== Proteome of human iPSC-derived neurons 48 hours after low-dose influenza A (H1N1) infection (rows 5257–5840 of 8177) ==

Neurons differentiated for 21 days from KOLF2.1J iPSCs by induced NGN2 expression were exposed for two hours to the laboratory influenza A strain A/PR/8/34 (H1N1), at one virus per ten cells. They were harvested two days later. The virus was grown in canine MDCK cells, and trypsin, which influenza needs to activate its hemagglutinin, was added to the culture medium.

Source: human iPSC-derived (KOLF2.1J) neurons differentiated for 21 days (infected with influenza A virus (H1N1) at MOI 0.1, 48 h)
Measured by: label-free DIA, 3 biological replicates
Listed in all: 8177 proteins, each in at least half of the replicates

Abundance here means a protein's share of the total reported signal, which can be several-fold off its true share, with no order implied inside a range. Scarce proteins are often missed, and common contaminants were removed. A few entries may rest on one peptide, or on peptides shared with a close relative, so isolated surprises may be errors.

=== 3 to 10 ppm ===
symbol	organism
ABCG1	Homo sapiens
ACBD5	Homo sapiens
ACTR8	Homo sapiens
ACVR2B	Homo sapiens
ACY1	Homo sapiens
ADAM12	Homo sapiens
ADAM9	Homo sapiens
ADCK1	Homo sapiens
ADCY3	Homo sapiens
ADGRB2/ADGRB3	Homo sapiens
AFF4	Homo sapiens
AFG2B	Homo sapiens
AGPAT3	Homo sapiens
AJM1	Homo sapiens
AK6	Homo sapiens
AKT2	Homo sapiens
AMZ2	Homo sapiens
ANKS1B	Homo sapiens
ANO5	Homo sapiens
ANO6	Homo sapiens
ANXA3	Homo sapiens
AP4B1	Homo sapiens
AP4M1	Homo sapiens
AP5B1	Homo sapiens
AP5M1	Homo sapiens
APBB2	Homo sapiens
APH1A	Homo sapiens
APPL2	Homo sapiens
ARB2A	Homo sapiens
ARFRP1	Homo sapiens
ARHGEF40	Homo sapiens
ARMC5	Homo sapiens
ARSK	Homo sapiens
ASPHD2	Homo sapiens
ATG12	Homo sapiens
ATL3	Homo sapiens
ATP11A	Homo sapiens
AURKAIP1	Homo sapiens
B3GALNT1	Homo sapiens
BAD	Homo sapiens
BBS7	Homo sapiens
BEND3	Homo sapiens
BET1	Homo sapiens
BLTP1	Homo sapiens
BMP3	Homo sapiens
BOD1L1	Homo sapiens
BTD	Homo sapiens
C12orf57	Homo sapiens
C1orf43	Homo sapiens
C2orf49	Homo sapiens
C5orf22	Homo sapiens
C6orf89	Homo sapiens
C8orf33	Homo sapiens
C9orf72	Homo sapiens
CACNA2D3	Homo sapiens
CALB2	Homo sapiens
CAMKK1	Homo sapiens
CAPN10	Homo sapiens
CASZ1	Homo sapiens
CBLL1	Homo sapiens
CBR4	Homo sapiens
CCDC25	Homo sapiens
CCDC88C	Homo sapiens
CCNK	Homo sapiens
CCP110	Homo sapiens
CD2BP2	Homo sapiens
CD46	Homo sapiens
CDC40	Homo sapiens
CDK17	Homo sapiens
CDR2L	Homo sapiens
CENPVL1/CENPVL3/CENPVL2	Homo sapiens
CHM	Homo sapiens
CHN2	Homo sapiens
CLCN7	Homo sapiens
CLEC16A	Homo sapiens
CLN3	Homo sapiens
CLP1	Homo sapiens
CLSTN1	Homo sapiens
CLSTN2	Homo sapiens
CMSS1	Homo sapiens
CMTM3	Homo sapiens
CNKSR2	Homo sapiens
CNNM3	Homo sapiens
CNOT4	Homo sapiens
CNTNAP3B/CNTNAP3/CNTNAP4	Homo sapiens
COA1	Homo sapiens
COG7	Homo sapiens
COMMD10	Homo sapiens
COMMD9	Homo sapiens
COQ10A	Homo sapiens
COX16	Homo sapiens
COX17	Homo sapiens
CPS1	Homo sapiens
CPTP	Homo sapiens
CROCC	Homo sapiens
CRTAP	Homo sapiens
CRYL1	Homo sapiens
CTH	Homo sapiens
CUL9	Homo sapiens
CUX1	Homo sapiens
CWC15	Homo sapiens
CXXC1	Homo sapiens
CYB5R2	Homo sapiens
CYP2S1	Homo sapiens
CYP2U1	Homo sapiens
DAXX	Homo sapiens
DCAF5	Homo sapiens
DCAF8	Homo sapiens
DCTD	Homo sapiens
DDX19B	Homo sapiens
DENND1A	Homo sapiens
DENND1B	Homo sapiens
DENND2A	Homo sapiens
DEPDC5	Homo sapiens
DESI2	Homo sapiens
DGCR2	Homo sapiens
DGKQ	Homo sapiens
DGKZ	Homo sapiens
DHODH	Homo sapiens
DHX35	Homo sapiens
DHX40	Homo sapiens
DIPK1B	Homo sapiens
DMD	Homo sapiens
DNAH17	Homo sapiens
DNAH5/DNAH8	Homo sapiens
DNTTIP2	Homo sapiens
DOC2A	Homo sapiens
DOCK6	Homo sapiens
DOLK	Homo sapiens
DOP1A	Homo sapiens
DPP8	Homo sapiens
DPY30	Homo sapiens
ECE1	Homo sapiens
EEIG2	Homo sapiens
EHMT1	Homo sapiens
ELFN2/ELFN1	Homo sapiens
ELOA	Homo sapiens
EMC9	Homo sapiens
EP400	Homo sapiens
EPHX2	Homo sapiens
ERCC1	Homo sapiens
ERCC3	Homo sapiens
ERGIC3	Homo sapiens
ESRRB	Homo sapiens
ETNK1	Homo sapiens
EXOSC1	Homo sapiens
EXOSC3	Homo sapiens
FAH	Homo sapiens
FAIM	Homo sapiens
FAM107B	Homo sapiens
FAM167A	Homo sapiens
FAM177A1	Homo sapiens
FAM200C	Homo sapiens
FAM210A	Homo sapiens
FAM241B	Homo sapiens
FAM8A1	Homo sapiens
FBLN1	Homo sapiens
FBXO38	Homo sapiens
FCF1	Homo sapiens
FCHSD2	Homo sapiens
FEM1B	Homo sapiens
FEZ1	Homo sapiens
FGF12	Homo sapiens
FGF2	Homo sapiens
FHL3	Homo sapiens
FJX1	Homo sapiens
FKRP	Homo sapiens
FNDC10	Homo sapiens
FOXK2	Homo sapiens
FRMD5	Homo sapiens
FRRS1L	Homo sapiens
FUCA2	Homo sapiens
GALNT11	Homo sapiens
GATB	Homo sapiens
GEMIN6	Homo sapiens
GEMIN8	Homo sapiens
GGACT	Homo sapiens
GGCX	Homo sapiens
GLE1	Homo sapiens
GLRX	Homo sapiens
GLS2	Homo sapiens
GNA12	Homo sapiens
GNL2	Homo sapiens
GNL3L	Homo sapiens
GNPNAT1	Homo sapiens
GOLGA4	Homo sapiens
GPR155	Homo sapiens
GPRC5B	Homo sapiens
GRIA1	Homo sapiens
GRIA2	Homo sapiens
GTF2A2	Homo sapiens
GTF2E2	Homo sapiens
GTPBP10	Homo sapiens
GTPBP6	Homo sapiens
HACD2	Homo sapiens
HACE1	Homo sapiens
HAT1	Homo sapiens
HDAC5	Homo sapiens
HDAC8	Homo sapiens
HECA	Homo sapiens
HGSNAT	Homo sapiens
HIC2	Homo sapiens
HIGD2A	Homo sapiens
HIRA	Homo sapiens
HMGCR	Homo sapiens
HMGN5	Homo sapiens
HPS6	Homo sapiens
HSD17B11	Homo sapiens
HYPK	Homo sapiens
IFT70A/IFT70B	Homo sapiens
IGDCC3	Homo sapiens
IL18R1	Homo sapiens
IMP4	Homo sapiens
INF2	Homo sapiens
ING1	Homo sapiens
INPP5J	Homo sapiens
INPPL1	Homo sapiens
INSR	Homo sapiens
INTS4	Homo sapiens
INTS6	Homo sapiens
INTS8	Homo sapiens
INTS9	Homo sapiens
IP6K1	Homo sapiens
IREB2	Homo sapiens
ITPKC	Homo sapiens
ITSN2	Homo sapiens
JMY	Homo sapiens
KBTBD7	Homo sapiens
KCNC1	Homo sapiens
KCNJ5/KCNJ3	Homo sapiens
KCNJ6	Homo sapiens
KDM1B	Homo sapiens
KDM4A	Homo sapiens
KDM5B	Homo sapiens
KDM5C	Homo sapiens
KIAA1217	Homo sapiens
KIF26B/KIF26A	Homo sapiens
KIF3C	Homo sapiens
KIRREL1	Homo sapiens
KLHDC8A	Homo sapiens
KLHL11	Homo sapiens
KLHL3	Homo sapiens
KLHL8	Homo sapiens
KPNA5	Homo sapiens
LACTB2	Homo sapiens
LAGE3	Homo sapiens
LAMA5	Homo sapiens
LANCL3	Homo sapiens
LCMT2	Homo sapiens
LCOR	Homo sapiens
LIG1	Homo sapiens
LIG4	Homo sapiens
LMBR1	Homo sapiens
LMBRD2	Homo sapiens
LPCAT2	Homo sapiens
LPP	Homo sapiens
LRCH3	Homo sapiens
LRP11	Homo sapiens
LRP1B	Homo sapiens
LRP8	Homo sapiens
LRRC49	Homo sapiens
LRRTM4	Homo sapiens
LYAR	Homo sapiens
LZTR1	Homo sapiens
MAB21L1/MAB21L2	Homo sapiens
MAFK/MAFG	Homo sapiens
MAGED1	Homo sapiens
MAGI3	Homo sapiens
MAN1A2	Homo sapiens
MAN2A1	Homo sapiens
MAP3K10	Homo sapiens
MAP3K4	Homo sapiens
MAPK8IP2	Homo sapiens
MARCHF6	Homo sapiens
MBD1	Homo sapiens
MCEE	Homo sapiens
MCM3AP	Homo sapiens
MCOLN1	Homo sapiens
MCRIP1	Homo sapiens
MED12	Homo sapiens
MED14	Homo sapiens
MED17	Homo sapiens
MED18	Homo sapiens
MED19	Homo sapiens
MED20	Homo sapiens
MEGF8	Homo sapiens
METTL1	Homo sapiens
METTL17	Homo sapiens
METTL21A	Homo sapiens
MEX3D	Homo sapiens
MFSD3	Homo sapiens
MGAT5	Homo sapiens
MGST2	Homo sapiens
MLLT1	Homo sapiens
MMP3	Homo sapiens
MOCS1	Homo sapiens
MORN4	Homo sapiens
MPP7	Homo sapiens
MRGBP	Homo sapiens
MRPL32	Homo sapiens
MRPL42	Homo sapiens
MRPL51	Homo sapiens
MRTFB/MRTFA/MYOCD	Homo sapiens
MTA3	Homo sapiens
MTG1	Homo sapiens
MTHFD2L	Homo sapiens
MTSS2	Homo sapiens
MTX3	Homo sapiens
MUL1	Homo sapiens
MYT1	Homo sapiens
MZT2A/MZT2B	Homo sapiens
NAA80	Homo sapiens
NADSYN1	Homo sapiens
NAV2	Homo sapiens
NCKAP5L	Homo sapiens
NDC1	Homo sapiens
NDFIP1	Homo sapiens
NDOR1	Homo sapiens
NDUFB1	Homo sapiens
NEC1	Varicella-zoster virus
NEU1	Homo sapiens
NFYC	Homo sapiens
NGFR	Homo sapiens
NHERF2	Homo sapiens
NIP7	Homo sapiens
NMNAT2	Homo sapiens
NMRAL1	Homo sapiens
NOCT	Homo sapiens
NOPCHAP1	Homo sapiens
NPDC1	Homo sapiens
NRP2	Homo sapiens
NRXN3	Homo sapiens
NSMCE1	Homo sapiens
NSMCE4A	Homo sapiens
NSUN4	Homo sapiens
NSUN5	Homo sapiens
NTAQ1	Homo sapiens
OGFRL1	Homo sapiens
OLFM3	Homo sapiens
OSBPL7	Homo sapiens
OSTF1	Homo sapiens
P3H1	Homo sapiens
PAK1IP1	Homo sapiens
PARD3	Homo sapiens
PARL	Homo sapiens
PARN	Homo sapiens
PCF11	Homo sapiens
PCIF1	Homo sapiens
PCM1	Homo sapiens
PCSK1N	Homo sapiens
PCYT1B	Homo sapiens
PDCD2	Homo sapiens
PDE4C	Homo sapiens
PDF	Homo sapiens
PEAK1	Homo sapiens
PEX1	Homo sapiens
PEX3	Homo sapiens
PHF1	Homo sapiens
PHF20L1	Homo sapiens
PHF21A	Homo sapiens
PHKA1	Homo sapiens
PHKG2	Homo sapiens
PIAS1	Homo sapiens
PIEZO2	Homo sapiens
PIGO	Homo sapiens
PIK3C2A	Homo sapiens
PIK3CB	Homo sapiens
PIK3R4	Homo sapiens
PIR	Homo sapiens
PLEKHA3	Homo sapiens
PLEKHH3	Homo sapiens
PLEKHM2	Homo sapiens
PLEKHO1	Homo sapiens
PLS3	Homo sapiens
PLSCR3	Homo sapiens
PNMA8B	Homo sapiens
POLR1E	Homo sapiens
POLR3A	Homo sapiens
POLRMT	Homo sapiens
POMGNT1	Homo sapiens
POMT1	Homo sapiens
POMT2	Homo sapiens
PON2	Homo sapiens
PPHLN1	Homo sapiens
PPP2R2C	Homo sapiens
PRCC	Homo sapiens
PRIM1	Homo sapiens
PRKAR1B	Homo sapiens
PRKCG	Homo sapiens
PSD	Homo sapiens
PSMG4	Homo sapiens
PTCD1	Homo sapiens
PTGIS	Homo sapiens
PTOV1/MED25	Homo sapiens
PTPN2	Homo sapiens
PTRH1	Homo sapiens
PXYLP1	Homo sapiens
RAB27B	Homo sapiens
RAB31	Homo sapiens
RAB32	Homo sapiens
RABAC1	Homo sapiens
RAI1	Homo sapiens
RALGAPA2	Homo sapiens
RALGPS1	Homo sapiens
RARS2	Homo sapiens
RAVER1	Homo sapiens
RBAK/ZNF22/ZNF605/…	Homo sapiens
RBFOX3	Homo sapiens
RBMS3	Homo sapiens
RERE	Homo sapiens
RHOQ	Homo sapiens
RIC1	Homo sapiens
RICTOR	Homo sapiens
RIN1	Homo sapiens
RINT1	Homo sapiens
RND3	Homo sapiens
RNF113B/RNF113A	Homo sapiens
RNF130	Homo sapiens
RNF220	Homo sapiens
RNF34	Homo sapiens
RNF41	Homo sapiens
RNF5	Homo sapiens
RPH3A	Homo sapiens
RPIA	Homo sapiens
RPP25	Homo sapiens
RPP38	Homo sapiens
RPS6KA2	Homo sapiens
RPS6KC1	Homo sapiens
RPUSD2	Homo sapiens
RRP8	Homo sapiens
RTN4RL1	Homo sapiens
SAA4	Homo sapiens
SAMD8	Homo sapiens
SAP130	Homo sapiens
SCML2	Homo sapiens
SCRN2	Homo sapiens
SCUBE1	Homo sapiens
SCUBE3	Homo sapiens
SCYL3	Homo sapiens
SEC14L1	Homo sapiens
SEC22A	Homo sapiens
SELENON	Homo sapiens
SEMA4F	Homo sapiens
SEMA6A	Homo sapiens
SEPHS2	Homo sapiens
SERPINB8	Homo sapiens
SFSWAP	Homo sapiens
SFXN2	Homo sapiens
SGPP1	Homo sapiens
SGSM2	Homo sapiens
SH3BP5L	Homo sapiens
SH3RF1	Homo sapiens
SHF	Homo sapiens
SHISA2	Homo sapiens
SIRT1	Homo sapiens
SLC1A3/SLC1A6	Homo sapiens
SLC25A25	Homo sapiens
SLC25A44	Homo sapiens
SLC27A1	Homo sapiens
SLC30A6	Homo sapiens
SLC38A7	Homo sapiens
SLC39A7	Homo sapiens
SLC43A3	Homo sapiens
SLC44A5	Homo sapiens
SLC6A9	Homo sapiens
SLX9	Homo sapiens
SMARCAL1	Homo sapiens
SMARCD2	Homo sapiens
SMC5	Homo sapiens
SMC6	Homo sapiens
SMG6	Homo sapiens
SMIM20	Homo sapiens
SNRK	Homo sapiens
SNX14	Homo sapiens
SNX19	Homo sapiens
SORCS1	Homo sapiens
SORCS3	Homo sapiens
SPATA20	Homo sapiens
SPATS2L	Homo sapiens
SPECC1	Homo sapiens
SPRY2	Homo sapiens
SRBD1	Homo sapiens
SSH1	Homo sapiens
ST8SIA3	Homo sapiens
STIM2	Homo sapiens
STK11	Homo sapiens
STMN3	Homo sapiens
STOML1	Homo sapiens
STUM	Homo sapiens
STXBP5L	Homo sapiens
SUPT3H	Homo sapiens
SYNGAP1	Homo sapiens
SYT6	Homo sapiens
TAB3	Homo sapiens
TADA2B	Homo sapiens
TAF6L	Homo sapiens
TBC1D14	Homo sapiens
TBC1D22A	Homo sapiens
TBC1D22B	Homo sapiens
TBC1D25	Homo sapiens
TCEA2	Homo sapiens
TCF20	Homo sapiens
TEX264	Homo sapiens
THAP11	Homo sapiens
THBS1	Homo sapiens
TIAM1	Homo sapiens
TMED3	Homo sapiens
TMEM126B	Homo sapiens
TMEM192	Homo sapiens
TMEM214	Homo sapiens
TMEM223	Homo sapiens
TMEM230	Homo sapiens
TMEM41A	Homo sapiens
TMEM9	Homo sapiens
TNFRSF10B	Homo sapiens
TOP3B	Homo sapiens
TOX4	Homo sapiens
TRABD	Homo sapiens
TRAF4	Homo sapiens
TRAM1	Homo sapiens
TRMT2A	Homo sapiens
TRMT61A	Homo sapiens
TSEN34	Homo sapiens
TSPYL4	Homo sapiens
TTC1	Homo sapiens
TTC13	Homo sapiens
TTC21B	Homo sapiens
TTI1	Homo sapiens
TTI2	Homo sapiens
TTN/ZC3H13	Homo sapiens
TTPAL	Homo sapiens
TXNDC16	Homo sapiens
UBE3B	Homo sapiens
UBL4A	Homo sapiens
UBR7	Homo sapiens
UGCG	Homo sapiens
ULBP3	Homo sapiens
UNC45A	Homo sapiens
UNC5B	Homo sapiens
URB2	Homo sapiens
URGCP	Homo sapiens
URM1	Homo sapiens
USP30	Homo sapiens
USP31	Homo sapiens
USP33	Homo sapiens
UTP14A	Homo sapiens
UTP6	Homo sapiens
UTRN	Homo sapiens
UXS1	Homo sapiens
VAMP7	Homo sapiens
VHL	Homo sapiens
VPS37A	Homo sapiens
VPS9D1	Homo sapiens
VSTM2L	Homo sapiens
WAPL	Homo sapiens
WDCP	Homo sapiens
WDR19	Homo sapiens
WDR4	Homo sapiens
WDR55	Homo sapiens
WDR70	Homo sapiens
WDR81	Homo sapiens
WFS1	Homo sapiens
WIZ	Homo sapiens
WRAP53	Homo sapiens
WTAP	Homo sapiens
XKR6	Homo sapiens
XYLT1	Homo sapiens
YIPF6	Homo sapiens
YTHDC2	Homo sapiens
ZC3H18	Homo sapiens
ZC3HAV1	Homo sapiens
ZC4H2	Homo sapiens
ZFAND2B	Homo sapiens
ZFYVE9	Homo sapiens
ZMAT2	Homo sapiens
ZNF280D	Homo sapiens
ZNF318	Homo sapiens
ZNF462	Homo sapiens
ZNF48	Homo sapiens
ZNF618	Homo sapiens
ZNF629	Homo sapiens
ZNF689	Homo sapiens
ZNF787	Homo sapiens
ZSWIM8	Homo sapiens